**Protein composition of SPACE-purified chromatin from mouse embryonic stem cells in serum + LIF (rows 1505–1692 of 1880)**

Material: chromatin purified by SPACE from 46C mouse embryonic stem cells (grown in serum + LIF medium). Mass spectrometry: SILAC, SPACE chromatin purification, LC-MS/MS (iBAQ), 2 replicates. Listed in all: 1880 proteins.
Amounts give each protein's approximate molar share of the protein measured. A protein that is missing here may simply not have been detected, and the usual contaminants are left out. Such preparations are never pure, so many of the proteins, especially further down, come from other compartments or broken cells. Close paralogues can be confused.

1505. Yars1 – Tyrosine--tRNA ligase, cytoplasmic; 2.7 ppm, annotated in: cytoplasm and nucleus
1506. Calm3/Calm2/Calm1/… – Calmodulin-3; 2.7 ppm, annotated in: cytoplasm and cytoskeleton
1507. Ntmt1 – N-terminal Xaa-Pro-Lys N-methyltransferase 1; 2.7 ppm, annotated in: nucleus
1508. Eif5 – Eukaryotic translation initiation factor 5; 2.7 ppm, annotated in: cytoplasm
1509. Ubp1 – Upstream-binding protein 1; 2.6 ppm, annotated in: nucleus
1510. Ubl5 – Ubiquitin-like protein 5; 2.6 ppm, annotated in: cytoplasm and nucleus
1511. Cbfa2t2 – Protein CBFA2T2; 2.6 ppm, annotated in: nucleus
1512. Dcps – m7GpppX diphosphatase; 2.6 ppm, annotated in: cytoplasm and nucleus
1513. Tln1 – Talin-1; 2.6 ppm, annotated in: cell projection and ruffle membrane
1514. Zrsr2 – U2 small nuclear ribonucleoprotein auxiliary factor 35 kDa subunit-related protein 2; 2.6 ppm, annotated in: nucleus
1515. Tonsl – Tonsoku-like protein; 2.5 ppm, annotated in: nucleus and chromosome
1516. Ppp1r7 – Protein phosphatase 1 regulatory subunit 7; 2.5 ppm, annotated in: nucleus
1517. Seh1l – Nucleoporin SEH1; 2.5 ppm, annotated in: chromosome and centromere
1518. Thumpd3 – tRNA (guanine(6)-N(2))-methyltransferase THUMP3; 2.5 ppm, annotated in: cytoplasm
1519. Cct2 – T-complex protein 1 subunit beta; 2.5 ppm, annotated in: cytoplasm
1520. Trnt1 – CCA tRNA nucleotidyltransferase 1, mitochondrial; 2.5 ppm, annotated in: mitochondrion and cytoplasm
1521. Zc3h15 – Zinc finger CCCH domain-containing protein 15; 2.5 ppm, annotated in: cytoplasm and nucleus
1522. Ctnna1 – Catenin alpha-1; 2.5 ppm, annotated in: cytoplasm and cytoskeleton
1523. Ogt – UDP-N-acetylglucosamine--peptide N-acetylglucosaminyltransferase 110 kDa subunit; 2.5 ppm, annotated in: cytoplasm and nucleus
1524. Ncapg2 – Condensin-2 complex subunit G2; 2.5 ppm, annotated in: nucleus
1525. Tle1/Tle4 – Transducin-like enhancer protein 1; 2.5 ppm, annotated in: nucleus and cytoplasm
1526. Samd1 – Sterile alpha motif domain-containing protein 1; 2.5 ppm, annotated in: nucleus and chromosome
1527. Cstb – Cystatin-B; 2.4 ppm, annotated in: cytoplasm
1528. Kdm6a – Lysine-specific demethylase 6A; 2.4 ppm, annotated in: nucleus
1529. Ddx3y – ATP-dependent RNA helicase DDX3Y; 2.4 ppm, annotated in: cytoplasm and nucleus
1530. Mov10 – Putative helicase MOV-10; 2.4 ppm, annotated in: cytoplasm and p-body
1531. Pdcd6 – Programmed cell death protein 6; 2.4 ppm, annotated in: endoplasmic reticulum and cytoplasmic vesicle
1532. Cenpn – Centromere protein N; 2.4 ppm, annotated in: nucleus and chromosome
1533. Eif3e – Eukaryotic translation initiation factor 3 subunit E; 2.4 ppm, annotated in: cytoplasm and nucleus
1534. Zscan26 – Zinc finger and SCAN domain-containing protein 26; 2.4 ppm, annotated in: nucleus
1535. Mbd1 – Methyl-CpG-binding domain protein 1; 2.4 ppm, annotated in: nucleus and chromosome
1536. Arid2 – AT-rich interactive domain-containing protein 2; 2.3 ppm, annotated in: nucleus
1537. Bicral – BRD4-interacting chromatin-remodeling complex-associated protein-like; 2.3 ppm
1538. Znf143 – Zinc finger protein 143; 2.3 ppm, annotated in: nucleus
1539. Arih2 – E3 ubiquitin-protein ligase ARIH2; 2.3 ppm, annotated in: nucleus and cytoplasm
1540. Chd1l – Chromodomain-helicase-DNA-binding protein 1-like; 2.2 ppm, annotated in: nucleus and chromosome
1541. Mbtd1 – MBT domain-containing protein 1; 2.2 ppm, annotated in: nucleus and chromosome
1542. Rnaseh2a – Ribonuclease H2 subunit A; 2.2 ppm, annotated in: nucleus
1543. Banp – Protein BANP; 2.2 ppm, annotated in: nucleus and cytoplasm
1544. Clic4 – Chloride intracellular channel protein 4; 2.2 ppm, annotated in: cytoplasm and cytoskeleton
1545. Ddx11 – ATP-dependent DNA helicase DDX11; 2.2 ppm, annotated in: nucleus and nucleolus
1546. Elf3 – ETS-related transcription factor Elf-3; 2.2 ppm, annotated in: cytoplasm and nucleus
1547. Nherf1 – Na(+)/H(+) exchange regulatory cofactor NHE-RF1; 2.2 ppm, annotated in: cytoplasm and apical cell membrane
1548. Ttc14 – Tetratricopeptide repeat protein 14; 2.2 ppm
1549. Capza2 – F-actin-capping protein subunit alpha-2; 2.1 ppm
1550. Nmt1/Nmt2 – Glycylpeptide N-tetradecanoyltransferase 1; 2.1 ppm, annotated in: cytoplasm and cytosol
1551. Trim6 – Tripartite motif-containing protein 6; 2.1 ppm, annotated in: cytoplasm
1552. Kdm4b – Lysine-specific demethylase 4B; 2.1 ppm, annotated in: nucleus
1553. Sdc4 – Syndecan-4; 2.1 ppm, annotated in: membrane and secreted
1554. Smarcc2 – SWI/SNF complex subunit SMARCC2; 2.1 ppm, annotated in: nucleus
1555. Orc3 – Origin recognition complex subunit 3; 2.1 ppm, annotated in: nucleus and chromosome
1556. Rpp30 – Ribonuclease P protein subunit p30; 2.1 ppm, annotated in: nucleus and nucleolus
1557. Brwd3 – Bromodomain and WD repeat-containing protein 3; 2.1 ppm
1558. Vcl – Vinculin; 2.1 ppm, annotated in: cell membrane and cell junction
1559. Eif2s3y – Eukaryotic translation initiation factor 2 subunit 3, Y-linked; 2 ppm
1560. Fabp3 – Fatty acid-binding protein, heart; 2 ppm, annotated in: cytoplasm
1561. Armc6 – Armadillo repeat-containing protein 6; 2 ppm
1562. Akap12 – A-kinase anchor protein 12; 2 ppm, annotated in: cytoplasm and cytoskeleton
1563. Ilkap – Integrin-linked kinase-associated serine/threonine phosphatase 2C; 2 ppm, annotated in: cytoplasm
1564. Taf2 – Transcription initiation factor TFIID subunit 2; 2 ppm, annotated in: nucleus
1565. Brd9 – Bromodomain-containing protein 9; 2 ppm, annotated in: nucleus
1566. Kansl1 – KAT8 regulatory NSL complex subunit 1; 2 ppm, annotated in: nucleus and chromosome
1567. Nol9 – Polynucleotide 5'-hydroxyl-kinase NOL9; 2 ppm, annotated in: nucleus and nucleolus
1568. Prdm10 – PR domain zinc finger protein 10; 2 ppm, annotated in: nucleus
1569. Psat1 – Phosphoserine aminotransferase; 2 ppm
1570. Znf318 – Zinc finger protein 318; 1.9 ppm, annotated in: nucleus
1571. Pik3r4 – Phosphoinositide 3-kinase regulatory subunit 4; 1.9 ppm, annotated in: late endosome and cytoplasmic vesicle
1572. Ap3b1 – AP-3 complex subunit beta-1; 1.9 ppm, annotated in: cytoplasmic vesicle and clathrin-coated vesicle membrane
1573. Ass1 – Argininosuccinate synthase; 1.9 ppm, annotated in: cytoplasm and cytosol
1574. Rad54l – DNA repair and recombination protein RAD54-like; 1.9 ppm, annotated in: nucleus
1575. Klf16 – Krueppel-like factor 16; 1.9 ppm, annotated in: nucleus
1576. Ola1 – Obg-like ATPase 1; 1.9 ppm, annotated in: cytoplasm and nucleus
1577. Rnf114 – E3 ubiquitin-protein ligase RNF114; 1.9 ppm, annotated in: cytoplasm and nucleus
1578. Ltv1 – Protein LTV1 homolog; 1.9 ppm
1579. N4bp2l2 – NEDD4-binding protein 2-like 2; 1.8 ppm
1580. Pop4 – Ribonuclease P protein subunit p29; 1.8 ppm, annotated in: nucleus and nucleolus
1581. Nubp1 – Cytosolic Fe-S cluster assembly factor NUBP1; 1.8 ppm, annotated in: cytoplasm and nucleus
1582. Fbxo38 – F-box only protein 38; 1.8 ppm, annotated in: cytoplasm and cytosol
1583. Bax – Apoptosis regulator BAX; 1.8 ppm, annotated in: mitochondrion and cytoplasm
1584. Kdm4a – Lysine-specific demethylase 4A; 1.8 ppm, annotated in: nucleus
1585. Pcgf6 – Polycomb group RING finger protein 6; 1.8 ppm, annotated in: nucleus
1586. Stn1 – CST complex subunit STN1; 1.8 ppm, annotated in: nucleus and chromosome
1587. Znf451 – E3 SUMO-protein ligase ZNF451; 1.8 ppm, annotated in: nucleus and pml body
1588. Rps6ka1/Rps6ka3 – Ribosomal protein S6 kinase alpha-1; 1.8 ppm, annotated in: nucleus and cytoplasm
1589. Sh3gl1 – Endophilin-A2; 1.7 ppm, annotated in: cytoplasm and early endosome membrane
1590. Nup62 – Nuclear pore glycoprotein p62; 1.7 ppm, annotated in: nucleus and nuclear pore complex
1591. Usp37 – Ubiquitin carboxyl-terminal hydrolase 37; 1.7 ppm, annotated in: nucleus and chromosome
1592. Utp14b – U3 small nucleolar RNA-associated protein 14 homolog B; 1.7 ppm, annotated in: nucleus and nucleolus
1593. P4hb – Protein disulfide-isomerase; 1.7 ppm, annotated in: endoplasmic reticulum and melanosome
1594. Ogg1 – N-glycosylase/DNA lyase; 1.7 ppm, annotated in: nucleus and nucleoplasm
1595. Gatad1 – GATA zinc finger domain-containing protein 1; 1.7 ppm, annotated in: nucleus
1596. Actn1 – Alpha-actinin-1; 1.7 ppm, annotated in: cytoplasm and cytoskeleton
1597. Spdl1 – Protein Spindly; 1.7 ppm, annotated in: cytoplasm and cytoskeleton
1598. Msi1 – RNA-binding protein Musashi homolog 1; 1.7 ppm, annotated in: cytoplasm and nucleus
1599. Usp3 – Ubiquitin carboxyl-terminal hydrolase 3; 1.7 ppm, annotated in: nucleus and cytoplasm
1600. Ubn2 – Ubinuclein-2; 1.7 ppm
1601. Rars1 – Arginine--tRNA ligase, cytoplasmic; 1.7 ppm, annotated in: cytoplasm and cytosol
1602. Znf518a – Zinc finger protein 518A; 1.7 ppm, annotated in: nucleus
1603. Zfp646 – Zinc finger protein 646; 1.7 ppm
1604. Brms1l – Breast cancer metastasis-suppressor 1-like protein; 1.6 ppm, annotated in: nucleus
1605. Obscn – Obscurin; 1.6 ppm, annotated in: cytoplasm and myofibril
1606. Cxxc1 – CXXC-type zinc finger protein 1; 1.6 ppm, annotated in: nucleus
1607. Mtbp – Mdm2-binding protein; 1.6 ppm
1608. Znf423 – Zinc finger protein 423; 1.6 ppm, annotated in: nucleus
1609. Ccna2 – Cyclin-A2; 1.6 ppm, annotated in: nucleus and cytoplasm
1610. Msh3 – DNA mismatch repair protein Msh3; 1.6 ppm
1611. Mms22l – Protein MMS22-like; 1.6 ppm, annotated in: nucleus and chromosome
1612. Polr3b – DNA-directed RNA polymerase III subunit RPC2; 1.6 ppm, annotated in: nucleus and cytoplasm
1613. Ccdc174 – Coiled-coil domain-containing protein 174; 1.6 ppm, annotated in: nucleus
1614. Smarcd2 – SWI/SNF-related matrix-associated actin-dependent regulator of chromatin subfamily D member 2; 1.6 ppm, annotated in: nucleus
1615. Tada3 – Transcriptional adapter 3; 1.6 ppm, annotated in: nucleus
1616. Farsb – Phenylalanine--tRNA ligase beta subunit; 1.6 ppm, annotated in: cytoplasm
1617. Psma6 – Proteasome subunit alpha type-6; 1.6 ppm, annotated in: cytoplasm and nucleus
1618. Gstm1/Gstm7/Gstm3/… – Glutathione S-transferase Mu 1; 1.6 ppm, annotated in: cytoplasm
1619. Tlk1 – Serine/threonine-protein kinase tousled-like 1; 1.5 ppm, annotated in: nucleus
1620. Pmf1 – Polyamine-modulated factor 1; 1.5 ppm, annotated in: nucleus and chromosome
1621. Psmc3 – 26S proteasome regulatory subunit 6A; 1.5 ppm, annotated in: cytoplasm and nucleus
1622. Taf1c – TATA box-binding protein-associated factor RNA polymerase I subunit C; 1.5 ppm, annotated in: nucleus and nucleolus
1623. Znf532 – Zinc finger protein 532; 1.5 ppm, annotated in: nucleus
1624. Larp4 – La-related protein 4; 1.5 ppm, annotated in: cytoplasm and stress granule
1625. Top3a – DNA topoisomerase 3-alpha; 1.5 ppm, annotated in: mitochondrion
1626. Scnm1 – Sodium channel modifier 1; 1.5 ppm, annotated in: nucleus and nucleoplasm
1627. Map2k1/Map2k2 – Dual specificity mitogen-activated protein kinase kinase 1; 1.5 ppm, annotated in: cytoplasm and cytoskeleton
1628. Clp1 – Polyribonucleotide 5'-hydroxyl-kinase Clp1; 1.5 ppm, annotated in: nucleus
1629. Supt7l – STAGA complex 65 subunit gamma; 1.5 ppm, annotated in: nucleus
1630. Snd1 – Staphylococcal nuclease domain-containing protein 1; 1.5 ppm, annotated in: cytoplasm and nucleus
1631. Cetn2 – Centrin-2; 1.5 ppm, annotated in: cytoplasm and cytoskeleton
1632. Tcf7/Lef1/Tcf7l2 – Transcription factor 7; 1.5 ppm, annotated in: nucleus
1633. Lsm14b – Protein LSM14 homolog B; 1.5 ppm, annotated in: cytoplasm and cytoplasmic ribonucleoprotein granule
1634. Got1 – Aspartate aminotransferase, cytoplasmic; 1.5 ppm, annotated in: cytoplasm
1635. Vrk3 – Serine/threonine-protein kinase VRK3; 1.5 ppm, annotated in: nucleus and cytoplasm
1636. Znf131 – Zinc finger protein 131; 1.5 ppm, annotated in: nucleus
1637. Usp14 – Ubiquitin carboxyl-terminal hydrolase 14; 1.5 ppm, annotated in: cytoplasm and cell membrane
1638. Gtf2h1 – General transcription factor IIH subunit 1; 1.4 ppm, annotated in: nucleus
1639. Kdm5a – Lysine-specific demethylase 5A; 1.4 ppm, annotated in: nucleus and nucleolus
1640. Bbx – HMG box transcription factor BBX; 1.4 ppm, annotated in: nucleus
1641. Ago2 – Protein argonaute-2; 1.4 ppm, annotated in: cytoplasm and p-body
1642. Clic1 – Chloride intracellular channel protein 1; 1.4 ppm, annotated in: nucleus and cytoplasm
1643. Arid4a – AT-rich interactive domain-containing protein 4A; 1.4 ppm, annotated in: nucleus
1644. Tfdp1 – Transcription factor Dp-1; 1.4 ppm, annotated in: nucleus and cytoplasm
1645. Znf609 – Zinc finger protein 609; 1.4 ppm, annotated in: nucleus
1646. Map2k6 – Dual specificity mitogen-activated protein kinase kinase 6; 1.4 ppm, annotated in: nucleus and cytoplasm
1647. Dcaf7 – DDB1- and CUL4-associated factor 7; 1.4 ppm, annotated in: cytoplasm and nucleus
1648. Lrif1 – Ligand-dependent nuclear receptor-interacting factor 1; 1.4 ppm, annotated in: chromosome and nucleus
1649. Fignl1 – Fidgetin-like protein 1; 1.4 ppm, annotated in: nucleus and cytoplasm
1650. Sugp2 – SURP and G-patch domain-containing protein 2; 1.4 ppm, annotated in: nucleus
1651. Zc3h10 – Zinc finger CCCH domain-containing protein 10; 1.4 ppm, annotated in: nucleus
1652. Recql – ATP-dependent DNA helicase Q1; 1.4 ppm, annotated in: nucleus
1653. Yeats2 – YEATS domain-containing protein 2; 1.3 ppm, annotated in: nucleus
1654. Ccnh – Cyclin-H; 1.3 ppm, annotated in: nucleus
1655. Ticrr – Treslin; 1.3 ppm, annotated in: nucleus
1656. Qdpr – Dihydropteridine reductase; 1.3 ppm
1657. Cmtr1 – Cap-specific mRNA (nucleoside-2'-O-)-methyltransferase 1; 1.3 ppm, annotated in: nucleus
1658. Acd – Adrenocortical dysplasia protein; 1.3 ppm, annotated in: nucleus and chromosome
1659. Polr1a – DNA-directed RNA polymerase I subunit RPA1; 1.3 ppm, annotated in: nucleus and nucleolus
1660. Cdc20 – Cell division cycle protein 20 homolog; 1.3 ppm, annotated in: cytoplasm and cytoskeleton
1661. Slc25a5/Slc25a4 – ADP/ATP translocase 2; 1.3 ppm, annotated in: mitochondrion and membrane
1662. Ercc4 – DNA repair endonuclease XPF; 1.3 ppm, annotated in: nucleus and chromosome
1663. Ube3a – Ubiquitin-protein ligase E3A; 1.3 ppm, annotated in: cytoplasm and nucleus
1664. Papolg – Poly(A) polymerase gamma; 1.3 ppm, annotated in: nucleus
1665. Nkrf – NF-kappa-B-repressing factor; 1.3 ppm, annotated in: nucleus and nucleolus
1666. Mau2 – MAU2 chromatid cohesion factor homolog; 1.3 ppm, annotated in: nucleus and nucleoplasm
1667. Ddx55 – ATP-dependent RNA helicase DDX55; 1.2 ppm, annotated in: nucleus and nucleoplasm
1668. Agrn – Agrin; 1.2 ppm, annotated in: synapse and cell membrane
1669. Taf1b – TATA box-binding protein-associated factor RNA polymerase I subunit B; 1.2 ppm, annotated in: nucleus and nucleolus
1670. Pus1 – Pseudouridylate synthase 1 homolog; 1.2 ppm, annotated in: nucleus and cytoplasm
1671. IntS13 – Integrator complex subunit 13; 1.2 ppm, annotated in: nucleus and cytoplasm
1672. Dars1 – Aspartate--tRNA ligase, cytoplasmic; 1.2 ppm, annotated in: cytoplasm
1673. Mafg/Mafk – Transcription factor MafG; 1.2 ppm, annotated in: nucleus
1674. Prpf40b – Pre-mRNA-processing factor 40 homolog B; 1.2 ppm, annotated in: nucleus
1675. Pdcd2 – Programmed cell death protein 2; 1.2 ppm, annotated in: nucleus
1676. Recql5 – ATP-dependent DNA helicase Q5; 1.2 ppm, annotated in: nucleus and nucleoplasm
1677. Usp42 – Ubiquitin carboxyl-terminal hydrolase 42; 1.2 ppm
1678. Cdyl – Chromodomain Y-like protein; 1.2 ppm, annotated in: nucleus and chromosome
1679. Nans – N-acetylneuraminate-9-phosphate synthase; 1.2 ppm, annotated in: cytoplasm
1680. Arnt – Aryl hydrocarbon receptor nuclear translocator; 1.2 ppm, annotated in: nucleus
1681. Firrm – FIGNL1-interacting regulator of recombination and mitosis; 1.2 ppm, annotated in: chromosome and centromere
1682. Abcf2 – ATP-binding cassette sub-family F member 2; 1.1 ppm
1683. Chmp3 – Charged multivesicular body protein 3; 1.1 ppm, annotated in: cytoplasm and cytosol
1684. Actr8 – Actin-related protein 8; 1.1 ppm, annotated in: nucleus and chromosome
1685. Dnaaf5 – Dynein axonemal assembly factor 5; 1.1 ppm, annotated in: cytoplasm and cytoplasmic granule
1686. Cenpi – Centromere protein I; 1.1 ppm, annotated in: nucleus and chromosome
1687. Mastl – Serine/threonine-protein kinase greatwall; 1.1 ppm, annotated in: cytoplasm and cytoskeleton
1688. Lemd3 – Inner nuclear membrane protein Man1; 1.1 ppm, annotated in: nucleus
1689. Lta4h – Leukotriene A-4 hydrolase; 1.1 ppm, annotated in: cytoplasm
1690. Dhx40 – Probable ATP-dependent RNA helicase DHX40; 1.1 ppm
1691. Ube4b – Ubiquitin conjugation factor E4 B; 1.1 ppm, annotated in: cytoplasm and nucleus
1692. Derpc – Decreased expression in renal and prostate cancer protein; 1.1 ppm, annotated in: nucleus